**Tc00.1047053509799.30 – G-actin binding protein, putative in Trypanosoma cruzi**

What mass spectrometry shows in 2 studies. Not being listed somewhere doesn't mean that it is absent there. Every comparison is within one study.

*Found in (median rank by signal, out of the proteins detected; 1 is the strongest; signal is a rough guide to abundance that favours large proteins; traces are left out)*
  cultured cells (Trypanosoma cruzi with Rattus norvegicus)  no. 330 of 3100 (1 study)
  cultured cells  no. 750 of 3200 (1 study)
  trypomastigotes  no. 1700 of 3400 (1 study)
  amastigotes  no. 2200 of 4700 (1 study)
  epimastigotes  no. 3400 of 7500 (1 study)

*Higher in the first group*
  Trypanosoma cruzi Sylvio X10 amastigotes purified from infected H9-C2 cardiomyocyte cultures vs Trypanosoma cruzi Sylvio X10 epimastigotes from axenic culture | amastigotes vs epimastigotes | 2.3x (n=4)